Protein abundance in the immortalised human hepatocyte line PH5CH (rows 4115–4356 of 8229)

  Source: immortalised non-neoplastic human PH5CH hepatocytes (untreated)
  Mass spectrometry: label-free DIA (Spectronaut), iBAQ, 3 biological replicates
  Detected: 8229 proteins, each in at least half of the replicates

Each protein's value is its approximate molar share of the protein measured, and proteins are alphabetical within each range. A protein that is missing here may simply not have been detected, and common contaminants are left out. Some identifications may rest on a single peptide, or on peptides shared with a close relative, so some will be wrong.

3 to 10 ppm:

| Gene | Accession | Protein name |
| --- | --- | --- |
| AAMDC | Q9H7C9 | Mth938 domain-containing protein |
| ABHD16A | O95870 | Phosphatidylserine lipase ABHD16A |
| ACAP2 | Q15057 | Arf-GAP with coiled-coil, ANK repeat and PH domain-containing protein 2 |
| ACBD5 | Q5T8D3 | Acyl-CoA-binding domain-containing protein 5 |
| ACSF2 | Q96CM8 | Medium-chain acyl-CoA ligase ACSF2, mitochondrial |
| ADPGK | Q9BRR6 | ADP-dependent glucokinase |
| AGFG2 | O95081 | Arf-GAP domain and FG repeat-containing protein 2 |
| AGL | P35573 | Glycogen debranching enzyme |
| AGPAT1 | Q99943 | 1-acyl-sn-glycerol-3-phosphate acyltransferase alpha |
| AJUBA | Q96IF1 | LIM domain-containing protein ajuba |
| AKT2 | P31751 | RAC-beta serine/threonine-protein kinase |
| AMOTL2 | Q9Y2J4 | Angiomotin-like protein 2 |
| ANK1 | P16157 | Ankyrin-1 |
| ANKLE2 | Q86XL3 | Ankyrin repeat and LEM domain-containing protein 2 |
| ANKRD1 | Q15327 | Ankyrin repeat domain-containing protein 1 |
| APOBEC3C | Q9NRW3 | DNA dC->dU-editing enzyme APOBEC-3C |
| ARFGEF1 | Q9Y6D6 | Brefeldin A-inhibited guanine nucleotide-exchange protein 1 |
| ARFRP1 | Q13795 | ADP-ribosylation factor-related protein 1 |
| ARHGAP35 | Q9NRY4 | Rho GTPase-activating protein 35 |
| ARHGEF28 | Q8N1W1 | Rho guanine nucleotide exchange factor 28 |
| ARID1A | O14497 | AT-rich interactive domain-containing protein 1A |
| ASF1A | Q9Y294 | Histone chaperone ASF1A |
| ATXN3 | P54252 | Ataxin-3 |
| B4GAT1 | O43505 | Beta-1,4-glucuronyltransferase 1 |
| BABAM1 | Q9NWV8 | BRISC and BRCA1-A complex member 1 |
| BAG4 | O95429 | BAG family molecular chaperone regulator 4 |
| BAG5 | Q9UL15 | BAG family molecular chaperone regulator 5 |
| BET1L | Q9NYM9 | BET1-like protein |
| BLOC1S4 | Q9NUP1 | Biogenesis of lysosome-related organelles complex 1 subunit 4 |
| BLOC1S5 | Q8TDH9 | Biogenesis of lysosome-related organelles complex 1 subunit 5 |
| BRD8 | Q9H0E9 | Bromodomain-containing protein 8 |
| BRMS1 | Q9HCU9 | Breast cancer metastasis-suppressor 1 |
| C11orf54 | Q9H0W9 | Ester hydrolase C11orf54 |
| C4A | P0C0L4 | Complement C4-A |
| C5orf24 | Q7Z6I8 | UPF0461 protein C5orf24 |
| CAMSAP2 | Q08AD1 | Calmodulin-regulated spectrin-associated protein 2 |
| CASK | O14936 | Peripheral plasma membrane protein CASK |
| CCNT1 | O60563 | Cyclin-T1 |
| CD151 | P48509 | CD151 antigen |
| CD320 | Q9NPF0 | CD320 antigen |
| CDC40 | O60508 | Pre-mRNA-processing factor 17 |
| CDC42SE2 | Q9NRR3 | CDC42 small effector protein 2 |
| CDC6 | Q99741 | Cell division control protein 6 homolog |
| CDK5RAP1 | Q96SZ6 | Mitochondrial tRNA methylthiotransferase CDK5RAP1 |
| CFAP298 | P57076 | Cilia- and flagella-associated protein 298 |
| CHD1L | Q86WJ1 | Chromodomain-helicase-DNA-binding protein 1-like |
| CIT | O14578 | Citron Rho-interacting kinase |
| CNOT4 | O95628 | CCR4-NOT transcription complex subunit 4 |
| CNOT7 | Q9UIV1 | CCR4-NOT transcription complex subunit 7 |
| COG5 | Q9UP83 | Conserved oligomeric Golgi complex subunit 5 |
| COG7 | P83436 | Conserved oligomeric Golgi complex subunit 7 |
| COX15 | Q7KZN9 | Heme A synthase COX15 |
| CREG1 | O75629 | Protein CREG1 |
| CRLF3 | Q8IUI8 | Cytokine receptor-like factor 3 |
| CRYZL1 | O95825 | Quinone oxidoreductase-like protein 1 |
| CSPG4 | Q6UVK1 | Chondroitin sulfate proteoglycan 4 |
| CUEDC2 | Q9H467 | CUE domain-containing protein 2 |
| CUTC | Q9NTM9 | Copper homeostasis protein cutC homolog |
| CUX1 | Q13948 | Protein CASP |
| CXorf38 | Q8TB03 | Uncharacterized protein CXorf38 |
| CYSTM1 | Q9H1C7 | Cysteine-rich and transmembrane domain-containing protein 1 |
| DAGLB | Q8NCG7 | Diacylglycerol lipase-beta |
| DCP1A | Q9NPI6 | mRNA-decapping enzyme 1A |
| DDA1 | Q9BW61 | DET1- and DDB1-associated protein 1 |
| DDX49 | Q9Y6V7 | Probable ATP-dependent RNA helicase DDX49 |
| DHRS11 | Q6UWP2 | Dehydrogenase/reductase SDR family member 11 |
| DHX29 | Q7Z478 | ATP-dependent RNA helicase DHX29 |
| DHX57 | Q6P158 | Putative ATP-dependent RNA helicase DHX57 |
| DIP2B | Q9P265 | Disco-interacting protein 2 homolog B |
| DNAAF10 | Q96MX6 | Dynein axonemal assembly factor 10 |
| DNAJC1 | Q96KC8 | DnaJ homolog subfamily C member 1 |
| DPH2 | Q9BQC3 | 2-(3-amino-3-carboxypropyl)histidine synthase subunit 2 |
| DST | Q03001 | Dystonin |
| DTX3L | Q8TDB6 | E3 ubiquitin-protein ligase DTX3L |
| DVL2 | O14641 | Segment polarity protein dishevelled homolog DVL-2 |
| DYSF | O75923 | Dysferlin |
| EFL1 | Q7Z2Z2 | Elongation factor-like GTPase 1 |
| EMC10 | Q5UCC4 | ER membrane protein complex subunit 10 |
| ERAP2 | Q6P179 | Endoplasmic reticulum aminopeptidase 2 |
| ERCC2 | P18074 | General transcription and DNA repair factor IIH helicase subunit XPD |
| ERCC3 | P19447 | General transcription and DNA repair factor IIH helicase/translocase subunit XPB |
| ERGIC2 | Q96RQ1 | Endoplasmic reticulum-Golgi intermediate compartment protein 2 |
| FASTKD2 | Q9NYY8 | FAST kinase domain-containing protein 2, mitochondrial |
| FGF2 | P09038 | Fibroblast growth factor 2 |
| FIBP | O43427 | Acidic fibroblast growth factor intracellular-binding protein |
| FNBP4 | Q8N3X1 | Formin-binding protein 4 |
| FNTB | P49356 | Protein farnesyltransferase subunit beta |
| FRMD6 | Q96NE9 | FERM domain-containing protein 6 |
| GALNT10 | Q86SR1 | Polypeptide N-acetylgalactosaminyltransferase 10 |
| GAP43 | P17677 | Neuromodulin |
| GDAP2 | Q9NXN4 | Ganglioside-induced differentiation-associated protein 2 |
| GEMIN7 | Q9H840 | Gem-associated protein 7 |
| GEMIN8 | Q9NWZ8 | Gem-associated protein 8 |
| GLRX2 | Q9NS18 | Glutaredoxin-2, mitochondrial |
| GM2A | P17900 | Ganglioside GM2 activator |
| GNA12 | Q03113 | Guanine nucleotide-binding protein subunit alpha-12 |
| GOLM2 | Q6P4E1 | Protein GOLM2 |
| GPN3 | Q9UHW5 | GPN-loop GTPase 3 |
| GPX4 | P36969 | Phospholipid hydroperoxide glutathione peroxidase GPX4 |
| GRN | P28799 | Progranulin |
| GTF2H3 | Q13889 | General transcription factor IIH subunit 3 |
| GTPBP8 | Q8N3Z3 | GTP-binding protein 8 |
| GULP1 | Q9UBP9 | PTB domain-containing engulfment adapter protein 1 |
| HACL1 | Q9UJ83 | 2-hydroxyacyl-CoA lyase 1 |
| HMGCL | P35914 | Hydroxymethylglutaryl-CoA lyase, mitochondrial |
| HNF1B | P35680 | Hepatocyte nuclear factor 1-beta |
| HSBP1 | O75506 | Heat shock factor-binding protein 1 |
| HSPA1L | P34931 | Heat shock 70 kDa protein 1-like |
| HTATSF1 | O43719 | 17S U2 SnRNP complex component HTATSF1 |
| IFI16 | Q16666 | Gamma-interferon-inducible protein 16 |
| IFRD1 | O00458 | Interferon-related developmental regulator 1 |
| IL6ST | P40189 | Interleukin-6 receptor subunit beta |
| INPPL1 | O15357 | Phosphatidylinositol 3,4,5-trisphosphate 5-phosphatase 2 |
| INTS3 | Q68E01 | Integrator complex subunit 3 |
| IRF2BP1 | Q8IU81 | Interferon regulatory factor 2-binding protein 1 |
| ITSN2 | Q9NZM3 | Intersectin-2 |
| KBTBD2 | Q8IY47 | Kelch repeat and BTB domain-containing protein 2 |
| KIAA2013 | Q8IYS2 | Uncharacterized protein KIAA2013 |
| KIF20A | O95235 | Kinesin-like protein KIF20A |
| KLC3 | Q6P597 | Kinesin light chain 3 |
| KXD1 | Q9BQD3 | KxDL motif-containing protein 1 |
| LAGE3 | Q14657 | EKC/KEOPS complex subunit LAGE3 |
| LCLAT1 | Q6UWP7 | Lysocardiolipin acyltransferase 1 |
| LGMN | Q99538 | Legumain |
| LNPEP | Q9UIQ6 | Leucyl-cystinyl aminopeptidase |
| LRATD2 | Q96KN1 | Protein LRATD2 |
| LRRC1 | Q9BTT6 | Leucine-rich repeat-containing protein 1 |
| LRRC58 | Q96CX6 | Leucine-rich repeat-containing protein 58 |
| LRRC8E | Q6NSJ5 | Volume-regulated anion channel subunit LRRC8E |
| MAEA | Q7L5Y9 | E3 ubiquitin-protein transferase MAEA |
| MALT1 | Q9UDY8 | Mucosa-associated lymphoid tissue lymphoma translocation protein 1 |
| MAP4K5 | Q9Y4K4 | Mitogen-activated protein kinase kinase kinase kinase 5 |
| MAPK9 | P45984 | Mitogen-activated protein kinase 9 |
| MED1 | Q15648 | Mediator of RNA polymerase II transcription subunit 1 |
| MED10 | Q9BTT4 | Mediator of RNA polymerase II transcription subunit 10 |
| MED22 | Q15528 | Mediator of RNA polymerase II transcription subunit 22 |
| MFN1 | Q8IWA4 | Mitofusin-1 |
| MIA3 | Q5JRA6 | Transport and Golgi organization protein 1 homolog |
| MICAL3 | Q7RTP6 | [F-actin]-monooxygenase MICAL3 |
| MICU1 | Q9BPX6 | Calcium uptake protein 1, mitochondrial |
| MICU2 | Q8IYU8 | Calcium uptake protein 2, mitochondrial |
| MRM1 | Q6IN84 | rRNA methyltransferase 1, mitochondrial |
| MRPL35 | Q9NZE8 | Large ribosomal subunit protein bL35m |
| MSMO1 | Q15800 | Methylsterol monooxygenase 1 |
| MTERF3 | Q96E29 | Transcription termination factor 3, mitochondrial |
| MTFR1 | Q15390 | Mitochondrial fission regulator 1 |
| MTIF2 | P46199 | Translation initiation factor IF-2, mitochondrial |
| MTR | Q99707 | Methionine synthase |
| NAA35 | Q5VZE5 | N-alpha-acetyltransferase 35, NatC auxiliary subunit |
| NAT14 | Q8WUY8 | Probable N-acetyltransferase 14 |
| NCDN | Q9UBB6 | Neurochondrin |
| NDUFA3 | O95167 | NADH dehydrogenase [ubiquinone] 1 alpha subcomplex subunit 3 |
| NDUFB7 | P17568 | NADH dehydrogenase [ubiquinone] 1 beta subcomplex subunit 7 |
| NME6 | O75414 | Nucleoside diphosphate kinase 6 |
| NMNAT1 | Q9HAN9 | Nicotinamide/nicotinic acid mononucleotide adenylyltransferase 1 |
| NOL3 | O60936 | Nucleolar protein 3 |
| NUDT15 | Q9NV35 | Nucleotide triphosphate diphosphatase NUDT15 |
| OCLN | Q16625 | Occludin |
| OPLAH | O14841 | 5-oxoprolinase |
| ORC5 | O43913 | Origin recognition complex subunit 5 |
| PALS1 | Q8N3R9 | Protein PALS1 |
| PDCD4 | Q53EL6 | Programmed cell death protein 4 |
| PHF14 | O94880 | PHD finger protein 14 |
| PIK3C2A | O00443 | Phosphatidylinositol 4-phosphate 3-kinase C2 domain-containing subunit alpha |
| PIK3R4 | Q99570 | Phosphoinositide 3-kinase regulatory subunit 4 |
| PIP5K1A | Q99755 | Phosphatidylinositol 4-phosphate 5-kinase type-1 alpha |
| PPP4R3A | Q6IN85 | Serine/threonine-protein phosphatase 4 regulatory subunit 3A |
| PPP4R3B | Q5MIZ7 | Serine/threonine-protein phosphatase 4 regulatory subunit 3B |
| PPP6R1 | Q9UPN7 | Serine/threonine-protein phosphatase 6 regulatory subunit 1 |
| PRKAA2 | P54646 | 5'-AMP-activated protein kinase catalytic subunit alpha-2 |
| PRUNE1 | Q86TP1 | Exopolyphosphatase PRUNE1 |
| QPCTL | Q9NXS2 | Glutaminyl-peptide cyclotransferase-like protein |
| RAB41 | Q5JT25 | Ras-related protein Rab-41 |
| RAD51AP1 | Q96B01 | RAD51-associated protein 1 |
| RFK | Q969G6 | Riboflavin kinase |
| RFX1 | P22670 | MHC class II regulatory factor RFX1 |
| RIOK2 | Q9BVS4 | Serine/threonine-protein kinase RIO2 |
| RP9 | Q8TA86 | Retinitis pigmentosa 9 protein |
| RPL26L1 | Q9UNX3 | Ribosomal protein uL24-like |
| RRAGB | Q5VZM2 | Ras-related GTP-binding protein B |
| RRAGC | Q9HB90 | Ras-related GTP-binding protein C |
| SAP130 | Q9H0E3 | Histone deacetylase complex subunit SAP130 |
| SCAF4 | O95104 | SR-related and CTD-associated factor 4 |
| SCLY | Q96I15 | Selenocysteine lyase |
| SHARPIN | Q9H0F6 | Sharpin |
| SIL1 | Q9H173 | Nucleotide exchange factor SIL1 |
| SIRT5 | Q9NXA8 | NAD-dependent protein deacylase sirtuin-5, mitochondrial |
| SLC12A2 | P55011 | Solute carrier family 12 member 2 |
| SLC30A7 | Q8NEW0 | Zinc transporter 7 |
| SMIM12 | Q96EX1 | Small integral membrane protein 12 |
| SNUPN | O95149 | Snurportin-1 |
| SPAST | Q9UBP0 | Spastin |
| STARD13 | Q9Y3M8 | StAR-related lipid transfer protein 13 |
| SUMO3 | P55854 | Small ubiquitin-related modifier 3 |
| SURF6 | O75683 | Surfeit locus protein 6 |
| SUZ12 | Q15022 | Polycomb protein SUZ12 |
| SYNJ1 | O43426 | Synaptojanin-1 |
| TAOK1 | Q7L7X3 | Serine/threonine-protein kinase TAO1 |
| TAP1 | Q03518 | Antigen peptide transporter 1 |
| TBC1D10A | Q9BXI6 | TBC1 domain family member 10A |
| TCEAL1 | Q15170 | Transcription elongation factor A protein-like 1 |
| THOC5 | Q13769 | THO complex subunit 5 |
| THTPA | Q9BU02 | Thiamine-triphosphatase |
| TIMM17B | O60830 | Mitochondrial import inner membrane translocase subunit Tim17-B |
| TIMM8B | Q9Y5J9 | Mitochondrial import inner membrane translocase subunit Tim8 B |
| TMEM14C | Q9P0S9 | Transmembrane protein 14C |
| TMF1 | P82094 | TATA element modulatory factor |
| TOR4A | Q9NXH8 | Torsin-4A |
| TRAF2 | Q12933 | TNF receptor-associated factor 2 |
| TRIM32 | Q13049 | E3 ubiquitin-protein ligase TRIM32 |
| TRIM41 | Q8WV44 | E3 ubiquitin-protein ligase TRIM41 |
| TSC22D2 | O75157 | TSC22 domain family protein 2 |
| TSC22D4 | Q9Y3Q8 | TSC22 domain family protein 4 |
| TSPAN14 | Q8NG11 | Tetraspanin-14 |
| TTI2 | Q6NXR4 | TELO2-interacting protein 2 |
| TUBB2B | Q9BVA1 | Tubulin beta-2B chain |
| UBAP1 | Q9NZ09 | Ubiquitin-associated protein 1 |
| UBE2B | P63146 | Ubiquitin-conjugating enzyme E2 B |
| UBR5 | O95071 | E3 ubiquitin-protein ligase UBR5 |
| URI1 | O94763 | Unconventional prefoldin RPB5 interactor 1 |
| UTP6 | Q9NYH9 | U3 small nucleolar RNA-associated protein 6 homolog |
| VHL | P40337 | von Hippel-Lindau disease tumor suppressor |
| VKORC1 | Q9BQB6 | Vitamin K epoxide reductase complex subunit 1 |
| VPS26C | O14972 | Vacuolar protein sorting-associated protein 26C |
| VRK2 | Q86Y07 | Serine/threonine-protein kinase VRK2 |
| VWA8 | A3KMH1 | von Willebrand factor A domain-containing protein 8 |
| WAPL | Q7Z5K2 | Wings apart-like protein homolog |
| WASF1 | Q92558 | Actin-binding protein WASF1 |
| WBP4 | O75554 | WW domain-binding protein 4 |
| WDR13 | Q9H1Z4 | WD repeat-containing protein 13 |
| WDR75 | Q8IWA0 | WD repeat-containing protein 75 |
| WRAP53 | Q9BUR4 | Telomerase Cajal body protein 1 |
| XIAP | P98170 | E3 ubiquitin-protein ligase XIAP |
| YBEY | P58557 | Endoribonuclease YbeY |
| YEATS4 | O95619 | YEATS domain-containing protein 4 |
| YIPF3 | Q9GZM5 | Protein YIPF3 |
| ZC3H4 | Q9UPT8 | Zinc finger CCCH domain-containing protein 4 |
| ZDHHC5 | Q9C0B5 | Palmitoyltransferase ZDHHC5 |
| ZFYVE16 | Q7Z3T8 | Zinc finger FYVE domain-containing protein 16 |
| ZMYM3 | Q14202 | Zinc finger MYM-type protein 3 |
| ZNF281 | Q9Y2X9 | Zinc finger protein 281 |
| ZNF346 | Q9UL40 | Zinc finger protein 346 |